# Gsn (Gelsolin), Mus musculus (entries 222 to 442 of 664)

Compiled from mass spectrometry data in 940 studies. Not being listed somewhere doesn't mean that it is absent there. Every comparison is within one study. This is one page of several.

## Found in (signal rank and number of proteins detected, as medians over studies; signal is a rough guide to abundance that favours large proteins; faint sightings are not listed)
- cortical projection neurons — no. 290 of 1400 (1 study)
- olfactory bulb — no. 480 of 3600 (3 studies, 460 to 1500)
- feces (microbial community with Mus musculus) — no. 190 of 530 (2 studies, 160 to 220)
- colon secretory progenitor cells — no. 270 of 1100 (1 study)
- mIMCD-3 cells — no. 580 of 5100 (2 studies, 390 to 770)
- renal proximal tubule cells — no. 370 of 2000 (1 study)
- cytotoxic T cells — no. 660 of 6600 (5 studies, 610 to 1800)
- bEnd.3 cells — no. 610 of 5300 (2 studies, 580 to 630)
- heart left ventricle — no. 440 of 2900 (7 studies, 91 to 2500)
- inhibitory forebrain neurons — no. 520 of 3800 (1 study)
- colon absorptive progenitor cells — no. 340 of 1600 (1 study)
- circle of Willis — no. 540 of 4000 (1 study)
- splenic CD4+ T cells — no. 360 of 1700 (1 study)
- activated CD4+ T cells — no. 590 of 4600 (2 studies, 290 to 890)
- lymph node T cells — no. 740 of 7000 (1 study)
- heart — no. 520 of 3400 (34 studies, middle half 420 to 760)
- pancreas — no. 620 of 4800 (4 studies, 400 to 1000)
- splenic red pulp macrophages — no. 720 of 6400 (1 study)
- brainstem — no. 630 of 5000 (2 studies, 170 to 1100)
- γδT17 cells — no. 700 of 6100 (1 study)
- ventral tegmental area — no. 520 of 3200 (1 study)
- triceps brachii muscle — no. 410 of 2000 (1 study)
- CD4+ T cells — no. 730 of 6100 (9 studies, middle half 250 to 980)
- lung tumor-derived cells — no. 400 of 1800 (1 study)
- sperm — no. 610 of 4200 (3 studies, 450 to 1100)
- gastrocnemius muscle — no. 530 of 3100 (6 studies, 340 to 750)
- BMA3.1A7 cells — no. 720 of 5500 (1 study)
- intestinal smooth muscle — no. 310 of 960 (1 study)
- kidney cortex — no. 410 of 1700 (2 studies, 280 to 540)
- forebrain — no. 690 of 4700 (2 studies, 160 to 1200)
- dendritic cells — no. 240 of 560 (1 study)
- B16 cells — no. 780 of 5600 (1 study)
- cardiomyocytes — no. 790 of 5800 (2 studies, 330 to 1200)
- embryo head — no. 910 of 7400 (1 study)
- mini-oocytes — no. 830 of 6000 (1 study)
- peritoneal exudate cells — no. 740 of 4700 (1 study)
- Neuro-2a cells — no. 780 of 5200 (4 studies, 630 to 960)
- head — no. 840 of 5800 (1 study)
- striatum — no. 760 of 4700 (11 studies, middle half 620 to 1100)
- quadriceps muscle — no. 630 of 3100 (3 studies, 340 to 750)
- lung adenocarcinoma cells — no. 850 of 5500 (1 study)
- Th2 cells — no. 960 of 7200 (2 studies, 350 to 1600)
- colon tuft cells — no. 330 of 830 (1 study)
- CT26 cells — no. 530 of 2100 (1 study)
- neural progenitor cells — no. 560 of 2400 (1 study)
- cortical GFP-negative cells — no. 740 of 3900 (2 studies)
- cortical cultures — no. 760 of 4200 (1 study)
- thalamus — no. 840 of 5200 (2 studies, 840 to 850)
- testis — no. 880 of 5500 (8 studies, middle half 730 to 1200)
- CD8+ T cells — no. 970 of 6500 (15 studies, middle half 700 to 1500)
- T-cell blasts — no. 780 of 4100 (1 study)
- intestinal organoids — no. 730 of 3600 (2 studies, 710 to 740)
- cortical cultures (Mus musculus with Human alphaherpesvirus 1) — no. 780 of 4100 (1 study)
- Purkinje cells — no. 640 of 2600 (1 study)
- tibialis anterior muscle — no. 550 of 1900 (4 studies, 420 to 880)
- cortico-hippocampal neurons — no. 780 of 3800 (1 study)
- skeletal muscle fibers — no. 490 of 1500 (3 studies, 190 to 1100)
- pancreatic epithelial cells — no. 940 of 5400 (1 study)
- forebrain excitatory neurons — no. 880 of 4700 (1 study)
- colon crypt stem cells — no. 530 of 1600 (1 study)
- Th17 cells — no. 890 of 4600 (2 studies, 520 to 1300)
- small intestine epithelium — no. 870 of 4200 (2 studies, 380 to 1300)
- brain — no. 890 of 4400 (46 studies, middle half 650 to 1200)
- intestinal crypts — no. 840 of 3800 (2 studies, 260 to 1400)
- microglia — no. 990 of 5200 (9 studies, middle half 330 to 1100)
- T cells — no. 980 of 5100 (4 studies, 510 to 2000)
- tail tendon — no. 660 of 2300 (1 study)
- cerebellum — no. 840 of 3600 (11 studies, middle half 760 to 860)
- hematopoietic progenitor cells — no. 1200 of 6600 (1 study)
- Hoxb8 progenitor cells — no. 980 of 4800 (1 study)
- cerebral cortex — no. 990 of 4800 (14 studies, middle half 650 to 1300)
- spinal cord stem cell cultures — no. 1100 of 4900 (1 study)
- suprachiasmatic nucleus — no. 590 of 1500 (1 study)
- B16-F10 cells — no. 1300 of 7400 (1 study)
- corpus callosum — no. 1100 of 5100 (2 studies, 990 to 1200)
- hippocampus — no. 1000 of 4200 (42 studies, middle half 840 to 1300)
- prefrontal cortex — no. 1300 of 6200 (3 studies, 980 to 2700)
- brain endothelial cells — no. 1100 of 4300 (5 studies, 440 to 1200)
- dentate gyrus — no. 1100 of 3800 (2 studies, 950 to 1200)
- spermatogonia — no. 1300 of 5900 (2 studies, 960 to 1700)
- primary neurons — no. 1700 of 9200 (1 study)
- bone marrow pro/pre-B cells — no. 1200 of 4200 (1 study)
- bone marrow stromal cells — no. 520 of 800 (1 study)
- ventral mesencephalon — no. 700 of 1500 (1 study)
- induced regulatory T cells — no. 1100 of 3800 (1 study)
- liver — no. 1300 of 4800 (82 studies, middle half 1000 to 1700)
- hypothalamus — no. 1200 of 3900 (9 studies, middle half 1000 to 1300)
- blastocyst — no. 1300 of 4400 (3 studies, 470 to 3000)
- midbrain — no. 1400 of 5100 (1 study)
- hippocampal graft (Homo sapiens with Mus musculus) — no. 1800 of 7600 (1 study)
- hepatocytes — no. 1600 of 6600 (3 studies, 1300 to 2100)
- cortical neurons — no. 1600 of 6000 (5 studies, 1400 to 3500)
- cortical neurons (Mus musculus with West Nile virus) — no. 1400 of 4800 (1 study)
- caudate putamen — no. 800 of 1500 (1 study)
- Hepa 1-6 cells — no. 1700 of 6100 (2 studies, 870 to 2500)
- Ba/F3 cells — no. 1500 of 4900 (3 studies, 200 to 2000)
- cecal contents (microbial community with Mus musculus) — no. 920 of 1800 (1 study)
- medial prefrontal cortex — no. 1100 of 2400 (1 study)
- activated T cells — no. 1000 of 2300 (1 study)
- KPK cells — no. 1400 of 3700 (1 study)
- CGR8 cells — no. 1800 of 6000 (1 study)
- mixed forebrain culture — no. 1400 of 3300 (1 study)
- pre-B cells — no. 1300 of 3000 (2 studies, 1200 to 1400)
- medial forebrain bundle — no. 940 of 1500 (1 study)
- cortex — no. 1300 of 2500 (5 studies, 430 to 1700)
- hippocampal neurons — no. 2200 of 7300 (2 studies, 1900 to 2400)
- spinal cord neural stem cells — no. 1900 of 5400 (1 study)
- neural stem cells — no. 1500 of 3600 (4 studies, 740 to 3900)
- retina — no. 1700 of 4500 (10 studies, middle half 1200 to 2300)
- neocortex — no. 1900 of 5100 (1 study)
- Paneth cells — no. 1800 of 4600 (1 study)
- motor cortex — no. 1200 of 2100 (1 study)
- neural retina — no. 2100 of 6200 (2 studies, 1100 to 3100)
- oocytes — no. 1700 of 3600 (4 studies, 1100 to 2200)
- morula — no. 1600 of 3300 (1 study)
- reprogrammed hepatocytes — no. 1800 of 3800 (1 study)
- Paneth cells (Mus musculus with Salmonella enterica) — no. 2000 of 4600 (1 study)
- posterior presomitic mesoderm — no. 2500 of 7400 (1 study)
- retinal progenitor cells — no. 2200 of 4700 (1 study)
- fetal liver HSPCs — no. 2000 of 3800 (1 study)
- nucleus accumbens — no. 1900 of 3400 (2 studies, 920 to 2900)
- KP-1 cells — no. 2000 of 3600 (1 study)
- reticulocytes — no. 1600 of 2500 (1 study)
- liver sinusoidal endothelial cells — no. 2700 of 6500 (1 study)
- natural killer cells — no. 2300 of 4600 (2 studies, 1400 to 3200)
- anterior presomitic mesoderm — no. 3400 of 7500 (1 study)
- blood progenitor cells — no. 3600 of 8300 (1 study)
- somites — no. 3700 of 7500 (1 study)
- liver endothelial cells — no. 2800 of 4100 (1 study)
- bloodstream-form parasites (Trypanosoma brucei brucei with Mus musculus) — no. 3300 of 5300 (1 study)
- MIN6 cells — no. 4200 of 8300 (1 study)
- peritoneal macrophages — no. 3900 of 6800 (1 study)
- spermatocytes — no. 4500 of 7000 (1 study)

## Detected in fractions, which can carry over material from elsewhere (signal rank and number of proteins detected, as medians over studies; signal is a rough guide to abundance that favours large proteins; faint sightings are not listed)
- Melan-A cells, extracellular vesicles — no. 2 of 830 (1 study)
- embryonic fibroblasts, cytoplasm — no. 13 of 2000 (1 study)
- cardiac fibroblasts, culture medium — no. 2 of 34 (1 study)
- K7M2 cells, extracellular vesicles — no. 12 of 700 (1 study)
- macrophages, ribosomes — no. 20 of 1400 (1 study)
- cultured cancer cell lines, extracellular vesicles — no. 22 of 1400 (1 study)
- cerebrospinal fluid, depleted of abundant proteins — no. 9 of 220 (1 study)
- 9091 pancreatic cancer cells, culture medium — no. 32 of 2700 (1 study)
- bone marrow neutrophils, neutrophil extracellular traps — no. 42 of 4600 (1 study)
- bone marrow neutrophils, neutrophil extracellular traps (Mus musculus with SFTS virus) — no. 41 of 4200 (1 study)
- bronchoalveolar lavage fluid, extracellular vesicles — no. 13 of 280 (2 studies, 2 to 24)
- 3T3-J2 fibroblasts, culture medium — no. 26 of 1100 (1 study)
- cytotoxic T cells, extracellular vesicles — no. 31 of 1500 (1 study)
- 67NR cells, extracellular vesicles — no. 18 of 510 (1 study)
- embryonic fibroblasts, membranes — no. 51 of 3700 (1 study)
- lung, nuclear extract — no. 73 of 7400 (1 study)
- brain endothelial cells, extracellular vesicles — no. 63 of 4900 (1 study)
- mast cell intracellular traps, secretome — no. 19 of 440 (1 study)
- gonadal white adipocytes, culture medium — no. 77 of 6900 (1 study)
- B16-F10 cells, extracellular vesicles — no. 46 of 1300 (1 study)
- primary myoblasts, cytoplasm — no. 84 of 3800 (1 study)
- blood serum, depleted of abundant proteins — no. 37 of 740 (5 studies, 33 to 54)
- C2C12 cells, cytoplasm — no. 120 of 6900 (1 study)
- lung, insoluble fraction — no. 71 of 2000 (1 study)
- bone marrow-derived macrophages, culture medium — no. 56 of 1200 (1 study)
- blood serum, HDL — no. 42 of 610 (1 study)
- mouse embryonic fibroblasts, extracellular vesicles — no. 34 of 380 (1 study)
- tail tendon, soluble fraction — no. 90 of 2600 (1 study)
- E0771 LM2 cells, plasma membrane — no. 110 of 3300 (1 study)
- RAW264.7 cells, culture medium — no. 50 of 680 (1 study)
- brain and spinal cord, myelin — no. 140 of 4400 (1 study)
- MH-S cells, extracellular vesicles — no. 140 of 4300 (1 study)
- mast cells, secretome — no. 40 of 340 (1 study)
- lens, cytoskeleton — no. 31 of 200 (1 study)
- prostate dorsolateral lobe, extracellular matrix — no. 85 of 1200 (1 study)
- spleen macrophages, culture medium — no. 42 of 280 (1 study)
- astrocytes, culture medium — no. 150 of 3400 (1 study)
- Melan-a cells, culture medium — no. 79 of 850 (1 study)
- MC3T3-E1 osteoblasts, extracellular vesicles — no. 70 of 650 (1 study)
- brain, myelin — no. 100 of 1300 (2 studies, 94 to 110)
- pancreatic cancer cell lines, culture medium — no. 71 of 650 (1 study)
- lung, extracellular vesicles — no. 140 of 2600 (1 study)
- spinal cord, insoluble fraction — no. 170 of 3800 (1 study)
- lung, soluble fraction — no. 120 of 1900 (1 study)
- lens, membranes — no. 53 of 330 (1 study)
- heart left ventricle, soluble fraction — no. 180 of 3800 (1 study)
- placenta, extracellular vesicles — no. 100 of 1200 (1 study)
- bone marrow c-Kit+ cells, culture medium — no. 97 of 1000 (1 study)
- embryonic fibroblasts, culture medium — no. 140 of 2200 (2 studies, 110 to 170)
- TKE2 cells, extracellular vesicles — no. 110 of 1200 (1 study)
- blood plasma, depleted of abundant proteins — no. 41 of 180 (1 study)
- adipocytes, extracellular vesicles — no. 130 of 1800 (1 study)
- C2C12 myotubes, culture medium — no. 110 of 1200 (1 study)
- blood plasma, VLDL — no. 44 of 170 (1 study)
- T-cell blasts, exosomes — no. 190 of 3100 (1 study)
- bone marrow, cytoplasm — no. 300 of 7300 (1 study)
- brown adipose tissue, mitochondria — no. 240 of 4300 (1 study)
- 4T1 cells, extracellular vesicles — no. 120 of 1100 (1 study)
- bone marrow-derived dendritic cells, phagosomes — no. 180 of 2300 (1 study)
- Tm1 cells, culture medium — no. 120 of 940 (1 study)
- blood serum, VLDL — no. 120 of 960 (1 study)
- urinary bladder, integral membranes — no. 170 of 1800 (1 study)
- MC3T3-E1 cells, matrix vesicles — no. 160 of 1600 (1 study)
- blood plasma, extracellular vesicles — no. 160 of 1500 (3 studies, 31 to 200)
- blood plasma, extracellular vesicles (Mus musculus with Homo sapiens with Plasmodium vivax) — no. 66 of 250 (1 study)
- SCLC cells, extracellular vesicles — no. 200 of 2300 (1 study)
- keratinocytes, culture medium — no. 76 of 330 (1 study)
- blood serum, glycoprotein enrichment — no. 100 of 600 (1 study)
- dermal fibroblasts, culture medium — no. 100 of 510 (3 studies, 62 to 110)
- dental epithelium, nucleus — no. 200 of 2000 (1 study)
- iKras PDAC cells, OOPS organic phase — no. 230 of 2600 (1 study)
- dental epithelium, cytoplasm — no. 130 of 790 (1 study)
- dermal microvascular endothelial cells, extracellular vesicles — no. 270 of 3300 (1 study)
- tail tendon, high salt/SDS extract — no. 160 of 1100 (1 study)
- sciatic nerve, myelin — no. 160 of 1000 (1 study)
- gastrocnemius muscle, soluble fraction — no. 350 of 4300 (1 study)
- kidney, nuclear extract — no. 460 of 7200 (1 study)
- Renca cells, extracellular vesicles — no. 170 of 840 (1 study)
- triceps brachii muscle, myofibrillar fraction — no. 120 of 460 (1 study)
- pancreatic ductal adenocarcinoma cells, integrin adhesion complexes — no. 120 of 420 (1 study)
- hepatic stellate cells, cytosol — no. 340 of 3100 (1 study)
- 8661 pancreatic cancer cells, culture medium — no. 310 of 2600 (1 study)
- HCA1 hepatocellular carcinoma cells, extracellular vesicles — no. 150 of 560 (1 study)
- primary hepatocytes, culture medium — no. 340 of 2900 (1 study)
- cortical cultures, culture medium — no. 320 of 2500 (1 study)
- brain microvessels, microvascular fragments — no. 620 of 9100 (1 study)
- cancer-associated fibroblasts, culture medium — no. 380 of 3400 (1 study)
- heart, decellularized extracellular matrix — no. 340 of 2600 (1 study)